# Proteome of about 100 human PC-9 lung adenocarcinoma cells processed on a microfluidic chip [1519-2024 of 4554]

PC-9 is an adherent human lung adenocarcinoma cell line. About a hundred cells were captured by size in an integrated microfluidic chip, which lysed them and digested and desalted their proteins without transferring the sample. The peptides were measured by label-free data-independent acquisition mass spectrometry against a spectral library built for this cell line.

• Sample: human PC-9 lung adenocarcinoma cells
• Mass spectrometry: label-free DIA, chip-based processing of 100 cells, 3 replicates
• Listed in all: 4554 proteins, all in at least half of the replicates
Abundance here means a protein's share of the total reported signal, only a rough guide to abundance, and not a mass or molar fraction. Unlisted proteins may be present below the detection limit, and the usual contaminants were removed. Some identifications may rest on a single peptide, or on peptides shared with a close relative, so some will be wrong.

| Gene | Share (ppm) | Seen in |
| --- | --- | --- |
| IVD | 83 | 3/3 |
| NENF | 83 | 3/3 |
| PTPN11 | 83 | 3/3 |
| NUP98 | 83 | 3/3 |
| TPX2 | 83 | 3/3 |
| GPS1 | 83 | 3/3 |
| TMX2 | 83 | 3/3 |
| MRPL45 | 83 | 3/3 |
| SLC25A12 | 83 | 3/3 |
| ME2 | 83 | 3/3 |
| ESD | 83 | 3/3 |
| EMC3 | 83 | 3/3 |
| SYNJ2BP | 83 | 3/3 |
| EIF1AY/EIF1AX | 83 | 3/3 |
| WRNIP1 | 83 | 3/3 |
| AHCYL1 | 83 | 3/3 |
| RPL32 | 83 | 3/3 |
| PHF6 | 82 | 3/3 |
| ATG4B | 82 | 3/3 |
| XRN2 | 82 | 3/3 |
| PPCS | 82 | 3/3 |
| C11orf68 | 82 | 3/3 |
| ATG3 | 82 | 3/3 |
| MCFD2 | 82 | 3/3 |
| CDC42BPB | 82 | 3/3 |
| NMT1 | 82 | 3/3 |
| UBE2L6 | 82 | 3/3 |
| RAD21 | 82 | 3/3 |
| PSIP1 | 82 | 3/3 |
| PRPF4 | 82 | 3/3 |
| MYCBP | 82 | 3/3 |
| CTBP1 | 82 | 3/3 |
| CLIP1 | 81 | 3/3 |
| MRPL49 | 81 | 3/3 |
| SLC12A7 | 81 | 3/3 |
| RRP12 | 81 | 3/3 |
| BTF3L4 | 81 | 3/3 |
| EEF1E1 | 81 | 3/3 |
| PPP4R1 | 81 | 3/3 |
| PRKRA | 81 | 3/3 |
| GSTM2 | 81 | 3/3 |
| CSNK2A2 | 80 | 3/3 |
| WDR70 | 80 | 3/3 |
| MRPL14 | 80 | 3/3 |
| MLF2 | 80 | 3/3 |
| MYO1A | 80 | 3/3 |
| MRPL50 | 80 | 3/3 |
| DRG2 | 80 | 3/3 |
| CNPY2 | 80 | 3/3 |
| RBM17 | 80 | 3/3 |
| ZC3H15 | 80 | 3/3 |
| TPBG | 80 | 3/3 |
| MRPS15 | 80 | 3/3 |
| UCK2 | 80 | 3/3 |
| MRPL19 | 80 | 3/3 |
| RPL36A | 80 | 3/3 |
| PNPO | 80 | 3/3 |
| IPO4 | 80 | 3/3 |
| MRPL38 | 79 | 3/3 |
| UBE2A | 79 | 3/3 |
| TKFC | 79 | 3/3 |
| NECTIN2 | 79 | 3/3 |
| PRPSAP2 | 79 | 3/3 |
| NEK9 | 79 | 3/3 |
| GIGYF2 | 78 | 3/3 |
| INA | 78 | 3/3 |
| NDUFB4 | 78 | 3/3 |
| SAFB | 78 | 3/3 |
| DDX54 | 78 | 3/3 |
| PGP | 78 | 3/3 |
| IRGQ | 78 | 3/3 |
| C19orf53 | 78 | 3/3 |
| MRPS16 | 78 | 2/3 |
| DBI | 78 | 3/3 |
| CYC1 | 78 | 3/3 |
| WASF2 | 78 | 3/3 |
| SDHAF2 | 78 | 3/3 |
| PRPF3 | 78 | 3/3 |
| TAPBP | 77 | 3/3 |
| UBL4A | 77 | 3/3 |
| TMEM123 | 77 | 3/3 |
| EML4 | 77 | 3/3 |
| POLD1 | 77 | 3/3 |
| HNRNPUL1 | 77 | 3/3 |
| ATAD3B | 77 | 3/3 |
| IRF2BP2 | 77 | 3/3 |
| MOB1B/MOB1A | 77 | 3/3 |
| MRPL18 | 77 | 3/3 |
| MTHFD1L | 77 | 3/3 |
| SMC3 | 77 | 3/3 |
| IMPDH1 | 77 | 3/3 |
| CUL4A | 77 | 3/3 |
| MAPK13 | 77 | 3/3 |
| AGTRAP | 77 | 3/3 |
| SLC35B2 | 76 | 3/3 |
| NDUFA2 | 76 | 3/3 |
| GTPBP1 | 76 | 3/3 |
| ANLN | 76 | 3/3 |
| PLOD1 | 76 | 3/3 |
| FIS1 | 76 | 3/3 |
| RRP9 | 76 | 3/3 |
| RAB8A | 76 | 3/3 |
| CDK5 | 76 | 3/3 |
| ACSL4 | 76 | 3/3 |
| ALKBH5 | 76 | 3/3 |
| CHMP1B | 76 | 3/3 |
| ACAT2 | 75 | 3/3 |
| UBE3C | 75 | 3/3 |
| NDUFV1 | 75 | 3/3 |
| EXOSC2 | 75 | 3/3 |
| KDM1A | 75 | 3/3 |
| DRAP1 | 75 | 3/3 |
| MRPL4 | 75 | 3/3 |
| NDUFAF3 | 75 | 3/3 |
| CDCP1 | 75 | 3/3 |
| RAI14 | 75 | 3/3 |
| KIF2A | 75 | 3/3 |
| NUP107 | 75 | 3/3 |
| UBTF | 75 | 3/3 |
| LNPK | 74 | 3/3 |
| SEC63 | 74 | 3/3 |
| GTF2F2 | 74 | 3/3 |
| PLCB3 | 74 | 3/3 |
| EFL1 | 74 | 3/3 |
| MRPS7 | 74 | 3/3 |
| FAM50A | 74 | 3/3 |
| RTF1 | 74 | 3/3 |
| TMED9 | 74 | 3/3 |
| DECR1 | 74 | 3/3 |
| PTMA | 73 | 3/3 |
| OSBPL9 | 73 | 3/3 |
| SCAF4 | 73 | 3/3 |
| RPL30 | 73 | 3/3 |
| NLN | 73 | 3/3 |
| GSTZ1 | 73 | 3/3 |
| HMCES | 73 | 3/3 |
| TMED4 | 73 | 3/3 |
| QKI | 73 | 3/3 |
| RRM1 | 73 | 3/3 |
| ANXA6 | 73 | 3/3 |
| EPS15L1 | 73 | 3/3 |
| DDX56 | 73 | 3/3 |
| WDR36 | 73 | 3/3 |
| GNL3 | 73 | 3/3 |
| MIEN1 | 73 | 3/3 |
| SCAMP2 | 72 | 3/3 |
| CBX5 | 72 | 3/3 |
| ETFA | 72 | 3/3 |
| ERI3 | 72 | 3/3 |
| SH3BP4 | 72 | 3/3 |
| GYG1 | 72 | 3/3 |
| SF3B6 | 72 | 3/3 |
| CRYZ | 72 | 3/3 |
| SRC | 72 | 3/3 |
| COPS4 | 72 | 3/3 |
| PPIL1 | 72 | 3/3 |
| EHBP1L1 | 72 | 3/3 |
| CHP1 | 72 | 3/3 |
| EIF4G3 | 72 | 3/3 |
| GCLC | 72 | 3/3 |
| STRBP | 72 | 3/3 |
| TSG101 | 71 | 3/3 |
| IFI35 | 71 | 3/3 |
| UTP14A | 71 | 3/3 |
| NHERF1 | 71 | 3/3 |
| ENAH | 71 | 3/3 |
| PTK2 | 71 | 3/3 |
| NEDD4L | 71 | 3/3 |
| MELTF | 71 | 3/3 |
| TRIR | 71 | 3/3 |
| DSG2 | 70 | 3/3 |
| PSPH | 70 | 3/3 |
| ATP6AP1 | 70 | 3/3 |
| CUL1 | 70 | 3/3 |
| SQSTM1 | 70 | 3/3 |
| NDUFA3 | 70 | 3/3 |
| IMPA1 | 70 | 3/3 |
| COPS6 | 70 | 3/3 |
| WDR74 | 70 | 3/3 |
| ARL2 | 70 | 3/3 |
| CDK6 | 69 | 3/3 |
| PFDN5 | 69 | 3/3 |
| MAVS | 69 | 3/3 |
| SH3GLB2 | 69 | 3/3 |
| RFC3 | 69 | 3/3 |
| LAMTOR3 | 69 | 3/3 |
| GALNT2 | 69 | 3/3 |
| EIF2B5 | 69 | 3/3 |
| ASCC2 | 69 | 3/3 |
| MPDU1 | 69 | 3/3 |
| AAAS | 69 | 3/3 |
| SDF4 | 69 | 3/3 |
| PTGFRN | 68 | 3/3 |
| TBL3 | 68 | 3/3 |
| UBXN4 | 68 | 3/3 |
| SEC61G | 68 | 3/3 |
| UPP1 | 68 | 3/3 |
| NHERF2 | 68 | 3/3 |
| PRTFDC1 | 68 | 3/3 |
| AKAP12 | 68 | 3/3 |
| MRPL34 | 68 | 3/3 |
| COA4 | 68 | 3/3 |
| KDM2A | 68 | 3/3 |
| AP1M2 | 68 | 3/3 |
| MPRIP | 68 | 3/3 |
| UBQLN2 | 68 | 3/3 |
| PUS1 | 68 | 3/3 |
| CD2AP | 68 | 3/3 |
| TRABD | 68 | 3/3 |
| CIAO2A | 68 | 3/3 |
| ARFGAP1 | 68 | 3/3 |
| CRYBG1 | 68 | 3/3 |
| AMPD2 | 68 | 3/3 |
| SLC25A4 | 67 | 3/3 |
| CTNNBL1 | 67 | 3/3 |
| TRIM16 | 67 | 3/3 |
| PLXNB2 | 67 | 3/3 |
| DPM3 | 67 | 3/3 |
| CHMP2B | 67 | 3/3 |
| MRPS31 | 67 | 3/3 |
| PTCD3 | 67 | 3/3 |
| ADPRS | 67 | 3/3 |
| SNAP23 | 67 | 3/3 |
| DNAJA4 | 67 | 3/3 |
| GDI1 | 67 | 3/3 |
| PRPF31 | 67 | 3/3 |
| RSU1 | 67 | 3/3 |
| CDK11B/CDK11A | 66 | 3/3 |
| PARP4 | 66 | 3/3 |
| GATAD2B | 66 | 3/3 |
| BYSL | 66 | 3/3 |
| EIF2B1 | 66 | 3/3 |
| WDR18 | 66 | 3/3 |
| VAMP8 | 66 | 3/3 |
| BCAS2 | 66 | 3/3 |
| ADSL | 66 | 3/3 |
| TPT1 | 66 | 3/3 |
| MCU | 66 | 3/3 |
| ATP6V0D1 | 66 | 3/3 |
| OTULIN | 66 | 3/3 |
| SUN1 | 66 | 3/3 |
| PEPD | 66 | 3/3 |
| FOXK1 | 66 | 3/3 |
| PALS2 | 65 | 3/3 |
| STX17 | 65 | 3/3 |
| ECI1 | 65 | 3/3 |
| OTUD6B | 65 | 3/3 |
| RAB5IF | 65 | 3/3 |
| PPP1R12A | 65 | 3/3 |
| TNS3 | 65 | 3/3 |
| SUCLG1 | 65 | 3/3 |
| EIF2B4 | 65 | 3/3 |
| SEC62 | 65 | 3/3 |
| COPS2 | 65 | 3/3 |
| POLR1C | 65 | 3/3 |
| DCTN3 | 65 | 3/3 |
| THOP1 | 65 | 3/3 |
| SPCS2 | 65 | 3/3 |
| COMMD5 | 65 | 3/3 |
| GHITM | 65 | 3/3 |
| LUC7L3 | 65 | 3/3 |
| NUDT2 | 65 | 3/3 |
| PACSIN3 | 64 | 3/3 |
| FMR1 | 64 | 3/3 |
| PTPN12 | 64 | 3/3 |
| NUP160 | 64 | 3/3 |
| PKN2 | 64 | 3/3 |
| MRPL53 | 64 | 3/3 |
| PRXL2A | 64 | 3/3 |
| UBE2H | 64 | 3/3 |
| TOR1AIP2 | 64 | 3/3 |
| LRRC20 | 64 | 3/3 |
| SEPTIN11 | 64 | 3/3 |
| SAMM50 | 64 | 3/3 |
| MCCC2 | 64 | 3/3 |
| VAMP7 | 64 | 3/3 |
| NKAP | 64 | 3/3 |
| CNOT1 | 64 | 3/3 |
| EEA1 | 63 | 3/3 |
| RRP1 | 63 | 3/3 |
| TCEA1 | 63 | 3/3 |
| DNAJB6 | 63 | 3/3 |
| MTA1 | 63 | 3/3 |
| NUP35 | 63 | 3/3 |
| SAE1 | 63 | 3/3 |
| SRPRA | 63 | 3/3 |
| DNAJC10 | 63 | 3/3 |
| MRPS11 | 63 | 3/3 |
| NDUFS2 | 63 | 3/3 |
| PLD3 | 63 | 3/3 |
| PELP1 | 63 | 3/3 |
| FAM3C | 63 | 3/3 |
| ADISSP | 62 | 3/3 |
| RIC8A | 62 | 3/3 |
| NCLN | 62 | 3/3 |
| GPX8 | 62 | 3/3 |
| IST1 | 62 | 3/3 |
| DIS3 | 62 | 3/3 |
| AK6 | 62 | 3/3 |
| SLK | 62 | 3/3 |
| GNAI2 | 62 | 3/3 |
| LCLAT1 | 62 | 3/3 |
| MRPL13 | 62 | 3/3 |
| ATP6V1C1 | 62 | 3/3 |
| COX7A2L | 62 | 3/3 |
| UBE2I | 62 | 3/3 |
| VPS25 | 62 | 3/3 |
| EMC8 | 62 | 3/3 |
| PRPSAP1 | 62 | 3/3 |
| POLDIP2 | 62 | 3/3 |
| ATP6V1F | 62 | 3/3 |
| ENY2 | 62 | 3/3 |
| CCDC86 | 62 | 3/3 |
| SNX27 | 61 | 3/3 |
| NUP43 | 61 | 3/3 |
| DNAJC13 | 61 | 3/3 |
| DERL1 | 61 | 3/3 |
| MYO18A | 61 | 3/3 |
| BRK1 | 61 | 3/3 |
| CHMP4A | 61 | 3/3 |
| UBA6 | 61 | 3/3 |
| CCAR1 | 61 | 3/3 |
| SON | 61 | 3/3 |
| GLYR1 | 61 | 3/3 |
| BLMH | 61 | 3/3 |
| DNAJC19 | 61 | 3/3 |
| EPS15 | 61 | 3/3 |
| MCCC1 | 61 | 3/3 |
| GRB2 | 61 | 3/3 |
| C17orf75 | 61 | 3/3 |
| CSTF3 | 61 | 3/3 |
| MVB12A | 61 | 3/3 |
| ILKAP | 61 | 3/3 |
| MRPS24 | 61 | 3/3 |
| RPA1 | 60 | 3/3 |
| SEPTIN10 | 60 | 3/3 |
| GEMIN4 | 60 | 3/3 |
| DERA | 60 | 3/3 |
| XPNPEP3 | 60 | 3/3 |
| DESI1 | 60 | 3/3 |
| UBXN7 | 60 | 3/3 |
| GALNT7 | 60 | 3/3 |
| TMSB10 | 60 | 3/3 |
| ERAP2 | 60 | 3/3 |
| WNK1 | 60 | 3/3 |
| COA7 | 60 | 3/3 |
| ACOT8 | 60 | 3/3 |
| IDH3B | 60 | 3/3 |
| HERC4 | 60 | 3/3 |
| COMT | 60 | 3/3 |
| IDI1 | 60 | 3/3 |
| CEPT1 | 60 | 3/3 |
| P4HA1 | 60 | 3/3 |
| GALK2 | 60 | 3/3 |
| EXOSC9 | 59 | 3/3 |
| PPP1R13L | 59 | 3/3 |
| AKR7A2 | 59 | 3/3 |
| FAM136A | 59 | 3/3 |
| PAPSS2 | 59 | 3/3 |
| PHLDB2 | 59 | 3/3 |
| RBM28 | 59 | 3/3 |
| LLPH | 59 | 3/3 |
| HDGFL2 | 59 | 3/3 |
| UBE2R2 | 59 | 3/3 |
| EXOSC8 | 59 | 3/3 |
| GNAI3 | 59 | 3/3 |
| C3 | 59 | 3/3 |
| LIMCH1 | 59 | 3/3 |
| MRI1 | 59 | 3/3 |
| TEX10 | 59 | 3/3 |
| RHEB | 59 | 3/3 |
| SF3A2 | 59 | 3/3 |
| DCAF1 | 59 | 3/3 |
| DHX30 | 59 | 3/3 |
| MDC1 | 59 | 3/3 |
| MET | 59 | 3/3 |
| ACAA1 | 59 | 3/3 |
| GOLGB1 | 59 | 3/3 |
| CTSC | 59 | 3/3 |
| ALG3 | 59 | 3/3 |
| RHOG | 58 | 3/3 |
| BAX | 58 | 3/3 |
| DDI2 | 58 | 3/3 |
| TNNI3 | 58 | 2/3 |
| MRPS2 | 58 | 3/3 |
| UBE2C | 58 | 3/3 |
| ECHDC1 | 58 | 3/3 |
| LZIC | 58 | 3/3 |
| NUP133 | 58 | 3/3 |
| CRKL | 58 | 3/3 |
| BCAR1 | 58 | 3/3 |
| TBCD | 58 | 3/3 |
| NQO2 | 58 | 3/3 |
| RCL1 | 58 | 3/3 |
| CLPX | 58 | 3/3 |
| NUDT1 | 58 | 3/3 |
| NAGK | 58 | 3/3 |
| LIMS1 | 58 | 3/3 |
| NOLC1 | 58 | 3/3 |
| TK1 | 58 | 3/3 |
| NUP214 | 58 | 3/3 |
| ATP6V1B2 | 58 | 3/3 |
| GPX1 | 58 | 3/3 |
| ALDH6A1 | 57 | 3/3 |
| FKBP14 | 57 | 2/3 |
| DNASE2 | 57 | 3/3 |
| CHERP | 57 | 3/3 |
| HEXA | 57 | 3/3 |
| TP53BP1 | 57 | 3/3 |
| GATAD2A | 57 | 3/3 |
| LEMD2 | 57 | 3/3 |
| UROD | 57 | 3/3 |
| HGS | 57 | 3/3 |
| RABIF | 57 | 3/3 |
| IGF2BP1 | 57 | 3/3 |
| PTGES2 | 56 | 3/3 |
| ASCC1 | 56 | 3/3 |
| UGT1A6 | 56 | 3/3 |
| CLCN7 | 56 | 3/3 |
| RFT1 | 56 | 3/3 |
| LSM5 | 56 | 3/3 |
| POLR3F | 56 | 3/3 |
| MRPL11 | 56 | 3/3 |
| PM20D2 | 56 | 3/3 |
| NELFB | 56 | 3/3 |
| MRPL44 | 56 | 3/3 |
| BOP1 | 56 | 3/3 |
| DBNL | 56 | 3/3 |
| PDCD4 | 56 | 3/3 |
| CARS2 | 56 | 3/3 |
| DOCK7 | 56 | 3/3 |
| CLIP2 | 56 | 3/3 |
| CCDC47 | 56 | 3/3 |
| PSMD10 | 56 | 3/3 |
| PRRC2C | 56 | 3/3 |
| TSR1 | 56 | 3/3 |
| PSAP | 56 | 3/3 |
| PTPN23 | 56 | 3/3 |
| RIDA | 56 | 3/3 |
| PDE12 | 56 | 3/3 |
| SP3 | 55 | 3/3 |
| CNOT3 | 55 | 3/3 |
| BCCIP | 55 | 3/3 |
| ABCC1 | 55 | 3/3 |
| TRIO | 55 | 3/3 |
| RAB25 | 55 | 3/3 |
| PFDN4 | 55 | 3/3 |
| NCSTN | 55 | 3/3 |
| PSPC1 | 55 | 3/3 |
| CFDP1 | 55 | 3/3 |
| NUP50 | 55 | 3/3 |
| MAFF | 55 | 3/3 |
| MRPL17 | 55 | 3/3 |
| ZNF326 | 55 | 3/3 |
| CSNK1D | 55 | 3/3 |
| BRD4 | 55 | 3/3 |
| TSC22D1 | 55 | 3/3 |
| CDC27 | 55 | 3/3 |
| FLOT2 | 55 | 3/3 |
| EXOSC6 | 55 | 3/3 |
| SGPL1 | 55 | 3/3 |
| MRPL2 | 55 | 3/3 |
| ENG | 55 | 3/3 |
| CIP2A | 55 | 3/3 |
| ARGLU1 | 55 | 3/3 |
| SUPT6H | 55 | 3/3 |
| RALA | 55 | 3/3 |
| RPL39/RPL39P5 | 55 | 3/3 |
| SCARB2 | 55 | 3/3 |
| NXN | 55 | 3/3 |
| VPS13A | 54 | 3/3 |
| CDKN2A | 54 | 3/3 |
| CEBPZ | 54 | 3/3 |
| PMPCA | 54 | 3/3 |
| TMA7 | 54 | 3/3 |
| INTS11 | 54 | 3/3 |
| LSM14A | 54 | 3/3 |
| SP100 | 54 | 3/3 |
| FAM98B | 54 | 3/3 |
| RAB32 | 54 | 3/3 |
| SMCHD1 | 54 | 3/3 |
| CDK2 | 54 | 3/3 |
| EIF4E | 54 | 3/3 |
| ANKZF1 | 54 | 3/3 |
| CKS1B | 54 | 3/3 |
| PMVK | 54 | 3/3 |
| PRPF38A | 54 | 3/3 |
| IPO8 | 54 | 3/3 |
| CREB1 | 54 | 3/3 |
| TARDBP | 54 | 3/3 |
| FRG1 | 53 | 3/3 |
| ECD | 53 | 3/3 |
| IK | 53 | 3/3 |
| DNAJC8 | 53 | 3/3 |
| RPS6KA3 | 53 | 3/3 |
| BCLAF1 | 53 | 3/3 |
| SPTLC2 | 53 | 3/3 |
| CENPF | 53 | 3/3 |
| PCMT1 | 53 | 3/3 |
| EMC2 | 53 | 3/3 |
| TSPO | 53 | 3/3 |
| FKBP8 | 53 | 3/3 |
| HDHD5 | 53 | 3/3 |
| GOLGA2 | 53 | 3/3 |
| CIAO1 | 53 | 3/3 |
| VAMP2/VAMP3 | 53 | 3/3 |